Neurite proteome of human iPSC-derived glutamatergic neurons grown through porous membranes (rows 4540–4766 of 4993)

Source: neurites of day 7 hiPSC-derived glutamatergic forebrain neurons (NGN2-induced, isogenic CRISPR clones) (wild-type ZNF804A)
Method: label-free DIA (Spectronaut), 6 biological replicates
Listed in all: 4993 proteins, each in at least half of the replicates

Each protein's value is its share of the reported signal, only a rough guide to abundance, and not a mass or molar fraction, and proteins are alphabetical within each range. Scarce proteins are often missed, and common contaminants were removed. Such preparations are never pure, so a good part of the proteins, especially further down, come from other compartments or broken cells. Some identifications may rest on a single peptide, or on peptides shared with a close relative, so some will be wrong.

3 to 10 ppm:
ABCB10 ATP-binding cassette sub-family B member 10, mitochondrial [Q9NRK6]	usual location: mitochondrion
ABCD3 ATP-binding cassette sub-family D member 3 [P28288]	usual location: peroxisome
ABHD14B Putative protein-lysine deacylase ABHD14B [Q96IU4]	usual location: cytoplasm and nucleus
ACSF3 Malonate--CoA ligase ACSF3, mitochondrial [Q4G176]	usual location: mitochondrion
ADA Adenosine deaminase [P00813]	usual location: cell membrane and cell junction
ADI1 Acireductone dioxygenase [Q9BV57]	usual location: cytoplasm and nucleus
AGO2 Protein argonaute-2 [Q9UKV8]	usual location: cytoplasm and p-body
AK6 Adenylate kinase isoenzyme 6 [Q9Y3D8]	usual location: cytoplasm and nucleus
ALDH1A1 Aldehyde dehydrogenase 1A1 [P00352]	usual location: cytoplasm and cytosol
ALG3 Dol-P-Man:Man(5)GlcNAc(2)-PP-Dol alpha-1,3-mannosyltransferase [Q92685]	usual location: endoplasmic reticulum
ALPL Alkaline phosphatase, tissue-nonspecific isozyme [P05186]	usual location: cell membrane and extracellular vesicle membrane
ANAPC4 Anaphase-promoting complex subunit 4 [Q9UJX5]	usual location: nucleus
AP3M2 AP-3 complex subunit mu-2 [P53677]	usual location: Golgi and cytoplasmic vesicle membrane
APC Adenomatous polyposis coli protein [P25054]	usual location: cell junction and adherens junction
APTX Aprataxin [Q7Z2E3]	usual location: nucleus and nucleoplasm
ARHGAP12 Rho GTPase-activating protein 12 [Q8IWW6]
ARID2 AT-rich interactive domain-containing protein 2 [Q68CP9]	usual location: nucleus
ATG12 Ubiquitin-like protein ATG12 [O94817]	usual location: cytoplasm and preautophagosomal structure membrane
ATG9A Autophagy-related protein 9A [Q7Z3C6]	usual location: preautophagosomal structure membrane and cytoplasmic vesicle
ATL3 Atlastin-3 [Q6DD88]	usual location: endoplasmic reticulum
BCKDK Branched-chain alpha-ketoacid dehydrogenase kinase [O14874]	usual location: mitochondrion
BRD1 Bromodomain-containing protein 1 [O95696]	usual location: nucleus and chromosome
BYSL Bystin [Q13895]	usual location: cytoplasm and nucleus
C2CD2L Phospholipid transfer protein C2CD2L [O14523]	usual location: endoplasmic reticulum and cell membrane
CCDC127 Coiled-coil domain-containing protein 127 [Q96BQ5]
CCDC91 Coiled-coil domain-containing protein 91 [Q7Z6B0]	usual location: membrane and Golgi
CDH11 Cadherin-11 [P55287]	usual location: cell membrane
CDK1 Cyclin-dependent kinase 1 [P06493]	usual location: nucleus and cytoplasm
CDK7 Cyclin-dependent kinase 7 [P50613]	usual location: nucleus and cytoplasm
CENPB Major centromere autoantigen B [P07199]	usual location: nucleus and chromosome
CFAP410 Cilia- and flagella-associated protein 410 [O43822]	usual location: mitochondrion and cytoplasm
CINP Cyclin-dependent kinase 2-interacting protein [Q9BW66]	usual location: nucleus
CMSS1 Protein CMSS1 [Q9BQ75]
COG3 Conserved oligomeric Golgi complex subunit 3 [Q96JB2]	usual location: Golgi
COIL Coilin [P38432]	usual location: nucleus and cajal body
COX15 Heme A synthase COX15 [Q7KZN9]	usual location: mitochondrion
CPS1 Carbamoyl-phosphate synthase [ammonia], mitochondrial [P31327]	usual location: mitochondrion and nucleus
CRELD1 Protein disulfide-isomerase [A0A669KAV0]
CROCC Rootletin [Q5TZA2]	usual location: cytoplasm and cytoskeleton
CRPPA D-ribitol-5-phosphate cytidylyltransferase [A4D126]	usual location: cytoplasm and cytosol
CWC27 Spliceosome-associated protein CWC27 homolog [Q6UX04]	usual location: nucleus
CXorf38 Uncharacterized protein CXorf38 [Q8TB03]
CXXC1 CXXC-type zinc finger protein 1 [Q9P0U4]	usual location: nucleus
CYB5R2 NADH-cytochrome b5 reductase 2 [Q6BCY4]
DDX24 ATP-dependent RNA helicase DDX24 [Q9GZR7]	usual location: cytoplasm and nucleus
DDX49 Probable ATP-dependent RNA helicase DDX49 [Q9Y6V7]	usual location: nucleus and nucleolus
DHRS7B Dehydrogenase/reductase SDR family member 7B [Q6IAN0]	usual location: endoplasmic reticulum
DNAAF5 Dynein axonemal assembly factor 5 [Q86Y56]	usual location: cytoplasm and dynein axonemal particle
DNAJC2 DnaJ homolog subfamily C member 2 [Q99543]	usual location: nucleus and cytoplasm
DNTTIP2 Deoxynucleotidyltransferase terminal-interacting protein 2 [Q5QJE6]	usual location: nucleus and nucleolus
DOLK Dolichol kinase [Q9UPQ8]	usual location: endoplasmic reticulum
DOLPP1 Dolichyldiphosphatase 1 [Q86YN1]	usual location: endoplasmic reticulum
DYM Dymeclin [Q7RTS9]	usual location: cytoplasm and Golgi
ECD Protein ecdysoneless homolog [O95905]	usual location: cytoplasm and nucleus
EIF1AD Probable RNA-binding protein EIF1AD [Q8N9N8]	usual location: nucleus
EIF4E2 Eukaryotic translation initiation factor 4E type 2 [O60573]	usual location: cytoplasm and p-body
ELP3 Elongator complex protein 3 [Q9H9T3]	usual location: cytoplasm and nucleus
ERCC1 DNA excision repair protein ERCC-1 [P07992]	usual location: nucleus and cytoplasm
ERCC2 General transcription and DNA repair factor IIH helicase subunit XPD [P18074]	usual location: nucleus and cytoplasm
ETFDH Electron transfer flavoprotein-ubiquinone oxidoreductase, mitochondrial [Q16134]	usual location: mitochondrion
EXD1 piRNA biogenesis protein EXD1 [Q8NHP7]	usual location: cytoplasm
EXD2 Exonuclease 3'-5' domain-containing protein 2 [Q9NVH0]	usual location: mitochondrion and nucleus
FBXL16 F-box/LRR-repeat protein 16 [Q8N461]
FBXO11 F-box only protein 11 [Q86XK2]	usual location: nucleus and chromosome
FBXO42 F-box only protein 42 [Q6P3S6]
FHIP1B FHF complex subunit HOOK-interacting protein 1B [Q8N612]
FLCN Folliculin [Q8NFG4]	usual location: lysosome and cytoplasm
FMC1 Protein FMC1 homolog [Q96HJ9]	usual location: mitochondrion
FNIP2 Folliculin-interacting protein 2 [Q9P278]	usual location: lysosome and cytoplasm
GABARAP Gamma-aminobutyric acid receptor-associated protein [O95166]	usual location: cytoplasmic vesicle and autophagosome membrane
GDNF Glial cell line-derived neurotrophic factor [P39905]	usual location: secreted
GLB1L3 Beta-galactosidase-1-like protein 3 [Q8NCI6]
GM2A Ganglioside GM2 activator [P17900]	usual location: lysosome
GORASP1 Golgi reassembly-stacking protein 1 [H7C0J2]
GPN1 GPN-loop GTPase 1 [Q9HCN4]	usual location: cytoplasm and nucleus
GREB1 Protein GREB1 [Q4ZG55]	usual location: membrane
GRIK2 Glutamate receptor ionotropic, kainate 2 [Q13002]	usual location: cell membrane and postsynaptic cell membrane
GSE1 Genetic suppressor element 1 [Q14687]
GTF2E1 General transcription factor IIE subunit 1 [P29083]	usual location: nucleus
GTPBP10 GTP-binding protein 10 [A4D1E9]	usual location: nucleus and nucleolus
GTPBP3 5-taurinomethyluridine-[tRNA] synthase subunit GTPB3, mitochondrial [Q969Y2]	usual location: mitochondrion and cytoplasm
GTPBP6 Putative GTP-binding protein 6 [O43824]
HAX1 HCLS1-associated protein X-1 [O00165]	usual location: mitochondrion and endoplasmic reticulum
HIF1AN Hypoxia-inducible factor 1-alpha inhibitor [Q9NWT6]	usual location: nucleus and cytoplasm
HSPB1 Heat shock protein beta-1 [P04792]	usual location: cytoplasm and nucleus
IDS Iduronate 2-sulfatase [P22304]	usual location: lysosome
INO80D INO80 complex subunit D [Q53TQ3]	usual location: nucleus
INTS7 Integrator complex subunit 7 [Q9NVH2]	usual location: nucleus and chromosome
ISY1 Pre-mRNA-splicing factor ISY1 homolog [Q9ULR0]	usual location: nucleus
JAKMIP2 Janus kinase and microtubule-interacting protein 2 [Q96AA8]	usual location: Golgi
JMJD6 Bifunctional arginine demethylase and lysyl-hydroxylase JMJD6 [Q6NYC1]	usual location: nucleus and nucleoplasm
KAT7 Histone acetyltransferase KAT7 [O95251]	usual location: nucleus and chromosome
KDM1B Lysine-specific histone demethylase 2 [Q8NB78]	usual location: nucleus and chromosome
KIAA1191 Putative monooxygenase p33MONOX [Q96A73]	usual location: cytoplasm
KLHL7 Kelch-like protein 7 [Q8IXQ5]	usual location: nucleus and cytoplasm
LMBRD2 G-protein coupled receptor-associated protein LMBRD2 [Q68DH5]	usual location: cell membrane
LMTK3 Serine/threonine-protein kinase LMTK3 [Q96Q04]	usual location: membrane and cell projection
LPCAT4 Lysophospholipid acyltransferase LPCAT4 [Q643R3]	usual location: endoplasmic reticulum
LRCH4 Leucine-rich repeat and calponin homology domain-containing protein 4 [O75427]	usual location: cell membrane
MAGED1 Melanoma-associated antigen D1 [Q9Y5V3]	usual location: cytoplasm and cell membrane
MAN2B2 Epididymis-specific alpha-mannosidase [Q9Y2E5]	usual location: secreted
MANEAL Glycoprotein endo-alpha-1,2-mannosidase-like protein [Q5VSG8]	usual location: Golgi
MAPDA N6-Methyl-AMP deaminase [Q6DHV7]
MAPK14 Mitogen-activated protein kinase 14 [Q16539]	usual location: cytoplasm and nucleus
MCC Colorectal mutant cancer protein [P23508]	usual location: cell membrane and cell projection
MED4 Mediator of RNA polymerase II transcription subunit 4 [Q9NPJ6]	usual location: nucleus
MED6 Mediator of RNA polymerase II transcription subunit 6 [O75586]	usual location: nucleus
MEPCE 7SK snRNA methylphosphate capping enzyme [Q7L2J0]	usual location: nucleus
METTL1 tRNA (guanine-N(7)-)-methyltransferase [Q9UBP6]	usual location: nucleus
METTL16 RNA N(6)-adenosine-methyltransferase METTL16 [Q86W50]	usual location: nucleus and cytoplasm
MFSD1 Lysosomal dipeptide transporter MFSD1 [Q9H3U5]	usual location: lysosome
MORF4L1 Mortality factor 4-like protein 1 [Q9UBU8]	usual location: nucleus
MRPL14 Large ribosomal subunit protein uL14m [Q6P1L8]	usual location: mitochondrion
MRPS25 Small ribosomal subunit protein mS25 [P82663]	usual location: mitochondrion
NCAM1 Neural cell adhesion molecule 1 [A0A087WTF6]
NCOA6 Nuclear receptor coactivator 6 [Q14686]	usual location: nucleus
NDUFAF1 Complex I intermediate-associated protein 30, mitochondrial [Q9Y375]	usual location: mitochondrion
NECTIN3 Nectin-3 [Q9NQS3]	usual location: cell membrane and postsynaptic cell membrane
NGDN Neuroguidin [Q8NEJ9]	usual location: nucleus and nucleolus
NHLRC3 NHL repeat-containing protein 3 [Q5JS37]	usual location: secreted
NOC3L Nucleolar complex protein 3 homolog [Q8WTT2]	usual location: nucleus and nucleolus
NRG1 Pro-neuregulin-1, membrane-bound isoform [Q02297]	usual location: cell membrane and secreted
NUMB Protein numb homolog [P49757]	usual location: cell membrane and endosome membrane
ONECUT2 One cut domain family member 2 [O95948]	usual location: nucleus
OTUD4 OTU domain-containing protein 4 [Q01804]	usual location: cytoplasm and nucleus
OXSM 3-oxoacyl-[acyl-carrier-protein] synthase, mitochondrial [Q9NWU1]	usual location: mitochondrion
PAK1IP1 p21-activated protein kinase-interacting protein 1 [Q9NWT1]	usual location: nucleus and nucleolus
PANK2 Pantothenate kinase 2, mitochondrial [Q9BZ23]	usual location: mitochondrion and nucleus
PAXBP1 PAX3- and PAX7-binding protein 1 [Q9Y5B6]	usual location: nucleus
PBX1 Pre-B-cell leukemia transcription factor 1 [P40424]	usual location: nucleus
PCF11 Pre-mRNA cleavage complex 2 protein Pcf11 [O94913]	usual location: nucleus
PCIF1 mRNA (2'-O-methyladenosine-N(6)-)-methyltransferase [Q9H4Z3]	usual location: nucleus
PCNT Pericentrin [O95613]	usual location: cytoplasm and cytoskeleton
PDCD11 Protein RRP5 homolog [Q14690]	usual location: nucleus and nucleolus
PIK3R4 Phosphoinositide 3-kinase regulatory subunit 4 [Q99570]	usual location: late endosome and cytoplasmic vesicle
PIPSL Putative PIP5K1A and PSMD4-like protein [A2A3N6]	usual location: cytoplasm
PIR Pirin [O00625]	usual location: nucleus and cytoplasm
PNPLA8 Calcium-independent phospholipase A2-gamma [Q9NP80]	usual location: endoplasmic reticulum and mitochondrion
POLR3E DNA-directed RNA polymerase III subunit RPC5 [Q9NVU0]	usual location: nucleus
POU4F1 POU domain, class 4, transcription factor 1 [Q01851]	usual location: nucleus and cytoplasm
PPIP5K1 Inositol hexakisphosphate and diphosphoinositol-pentakisphosphate kinase 1 [Q6PFW1]	usual location: cytoplasm and cytosol
PPP1R9A Neurabin-1 [Q9ULJ8]	usual location: cytoplasm and cytoskeleton
PPT2 HCG1999928, isoform CRA_a [A0A0G2JH76]
PPWD1 Peptidylprolyl isomerase domain and WD repeat-containing protein 1 [Q96BP3]	usual location: nucleus
PRKACB cAMP-dependent protein kinase catalytic subunit beta [P22694]	usual location: cytoplasm and cell membrane
PRKY/PRKX Putative serine/threonine-protein kinase PRKY [O43930]
PSMG2 Proteasome assembly chaperone 2 [Q969U7]	usual location: nucleus
PTBP3 Polypyrimidine tract-binding protein 3 [O95758]
PTPRO Receptor-type tyrosine-protein phosphatase O [Q16827]	usual location: membrane
RALGAPA2 Ral GTPase-activating protein subunit alpha-2 [Q2PPJ7]	usual location: cytoplasm
RALGPS2 Ras-specific guanine nucleotide-releasing factor RalGPS2 [Q86X27]	usual location: cytoplasm and cell membrane
RBFOX3 RNA binding protein fox-1 homolog 3 [A6NFN3]	usual location: nucleus and cytoplasm
RBM27 RNA-binding protein 27 [Q9P2N5]	usual location: cytoplasm and nucleus
RBM33 RNA-binding protein 33 [Q96EV2]	usual location: nucleus and cytoplasm
REEP6 Receptor expression-enhancing protein 6 [Q96HR9]	usual location: endoplasmic reticulum and cytoplasmic vesicle
REPS2 RalBP1-associated Eps domain-containing protein 2 [Q8NFH8]	usual location: cytoplasm
RERE Arginine-glutamic acid dipeptide repeats protein [Q9P2R6]	usual location: nucleus
RGS7 Regulator of G-protein-signaling 7 [A0A8I5KR27]
RNASEH2C Ribonuclease H2 subunit C [Q8TDP1]	usual location: nucleus
RNF123 E3 ubiquitin-protein ligase RNF123 [Q5XPI4]	usual location: cytoplasm
RPS6KB1 Ribosomal protein S6 kinase beta-1 [P23443]	usual location: synapse and synaptosome
RRP15 RRP15-like protein [Q9Y3B9]
SAMD4B Protein Smaug homolog 2 [Q5PRF9]	usual location: cytoplasm and nucleus
SAP130 Histone deacetylase complex subunit SAP130 [Q9H0E3]	usual location: nucleus
SDC2 Syndecan-2 [P34741]	usual location: membrane
SDF2 Stromal cell-derived factor 2 [Q99470]	usual location: secreted
SFN 14-3-3 protein sigma [P31947]	usual location: cytoplasm and nucleus
SIAE Sialate O-acetylesterase [Q9HAT2]	usual location: lysosome and cytoplasm
SIRT3 NAD-dependent protein deacetylase sirtuin-3, mitochondrial [Q9NTG7]	usual location: mitochondrion
SLC20A1 Sodium-dependent phosphate transporter 1 [Q8WUM9]	usual location: cell membrane
SLC20A2 Sodium-dependent phosphate transporter 2 [Q08357]	usual location: cell membrane and apical cell membrane
SLC22A15 Solute carrier family 22 member 15 [Q8IZD6]	usual location: cell membrane
SLC25A14/SLC25A30 Brain mitochondrial carrier protein 1 [O95258]	usual location: mitochondrion
SLC29A1 Equilibrative nucleoside transporter 1 [Q99808]	usual location: basolateral cell membrane and apical cell membrane
SLC41A3 Solute carrier family 41 member 3 [Q96GZ6]	usual location: mitochondrion
SLIT2 Slit homolog 2 protein [O94813]	usual location: secreted
SNX24 Sorting nexin-24 [Q9Y343]	usual location: cytoplasmic vesicle membrane
SP3 Transcription factor Sp3 [Q02447]	usual location: nucleus and pml body
SPINDOC Spindlin interactor and repressor of chromatin-binding protein [Q9BUA3]	usual location: nucleus and chromosome
SPTBN4 Spectrin beta chain, non-erythrocytic 4 [Q9H254]	usual location: cytoplasm and cytoskeleton
SRGAP2 SLIT-ROBO Rho GTPase-activating protein 2 [O75044]	usual location: cell membrane and cell projection
SS18 Protein SSXT [Q15532]	usual location: nucleus
SSH2 Protein phosphatase Slingshot homolog 2 [Q76I76]	usual location: cytoplasm and cytoskeleton
SUN1 SUN domain-containing protein 1 [O94901]	usual location: nucleus
SWAP70 Switch-associated protein 70 [Q9UH65]	usual location: cytoplasm and cell membrane
SYNJ2BP Synaptojanin-2-binding protein [P57105]	usual location: mitochondrion
TAF10 Transcription initiation factor TFIID subunit 10 [Q12962]	usual location: nucleus
TAF6L TAF6-like RNA polymerase II p300/CBP-associated factor-associated factor 65 kDa subunit 6L [Q9Y6J9]	usual location: nucleus
TANC2 Protein TANC2 [Q9HCD6]	usual location: cell projection and dendritic spine
TBC1D16 TBC1 domain family member 16 [Q8TBP0]
TBP TATA-box-binding protein [P20226]	usual location: nucleus
TERF2 Telomeric repeat-binding factor 2 [Q15554]	usual location: nucleus and chromosome
TIMMDC1 Complex I assembly factor TIMMDC1, mitochondrial [Q9NPL8]	usual location: mitochondrion
TMA16 Translation machinery-associated protein 16 [Q96EY4]	usual location: nucleus
TMEM98 Transmembrane protein 98 [Q9Y2Y6]	usual location: cell membrane and secreted
TMTC2 Protein O-mannosyl-transferase TMTC2 [Q8N394]	usual location: membrane and endoplasmic reticulum
TMTC3 Protein O-mannosyl-transferase TMTC3 [Q6ZXV5]	usual location: membrane and endoplasmic reticulum
TOR2A Torsin-2A [Q5JU69]	usual location: endoplasmic reticulum
TRAPPC5 Trafficking protein particle complex subunit 5 [Q8IUR0]	usual location: Golgi and endoplasmic reticulum
TRIM27 Zinc finger protein RFP [P14373]	usual location: nucleus and cytoplasm
TRIM72 Tripartite motif-containing protein 72 [Q6ZMU5]	usual location: cell membrane and sarcolemma
TRMT1 tRNA (guanine(26)-N(2))-dimethyltransferase [Q9NXH9]	usual location: mitochondrion and nucleus
TRMT11 tRNA (guanine(10)-N(2))-methyltransferase TRMT11 [Q7Z4G4]	usual location: cytoplasm
TRMT1L tRNA (guanine(27)-N(2))-dimethyltransferase [Q7Z2T5]	usual location: nucleus and nucleolus
TTI2 TELO2-interacting protein 2 [Q6NXR4]
UBASH3B Ubiquitin-associated and SH3 domain-containing protein B [Q8TF42]	usual location: cytoplasm and nucleus
UBR3 E3 ubiquitin-protein ligase UBR3 [Q6ZT12]	usual location: membrane
UNC119 Protein unc-119 homolog A [Q13432]	usual location: cytoplasm and cytoskeleton
USF2 Upstream stimulatory factor 2 [Q15853]	usual location: nucleus
UTP14A U3 small nucleolar RNA-associated protein 14 homolog A [Q9BVJ6]	usual location: nucleus and nucleolus
UTP15 U3 small nucleolar RNA-associated protein 15 homolog [Q8TED0]	usual location: nucleus and nucleolus
UTP4 U3 small nucleolar RNA-associated protein 4 homolog [Q969X6]	usual location: nucleus and nucleolus
VASH1 Tubulinyl-Tyr carboxypeptidase 1 [Q7L8A9]	usual location: cytoplasm and secreted
VMA22 Vacuolar ATPase assembly protein VMA22 [Q96NT0]	usual location: endosome and lysosome
VPS26C Vacuolar protein sorting-associated protein 26C [O14972]	usual location: endosome
WAPL Wings apart-like protein homolog [Q7Z5K2]	usual location: nucleus and chromosome
WASF3 Actin-binding protein WASF3 [Q9UPY6]	usual location: cytoplasm and cytoskeleton
WASHC3 WASH complex subunit 3 [Q9Y3C0]	usual location: early endosome
WDR43 WD repeat-containing protein 43 [Q15061]	usual location: nucleus and nucleolus
ZDHHC13 Palmitoyltransferase ZDHHC13 [Q8IUH4]	usual location: Golgi and cytoplasmic vesicle membrane
ZEB1 Zinc finger E-box-binding homeobox 1 [P37275]	usual location: nucleus
ZHX1 Zinc fingers and homeoboxes protein 1 [Q9UKY1]	usual location: nucleus
ZMYM3 Zinc finger MYM-type protein 3 [Q14202]	usual location: nucleus
ZMYM4 Zinc finger MYM-type protein 4 [Q5VZL5]
ZNF316 Zinc finger protein 316 [A6NFI3]	usual location: nucleus
ZNF574 Zinc finger protein 574 [Q6ZN55]	usual location: nucleus
ZNF592 Zinc finger protein 592 [Q92610]	usual location: nucleus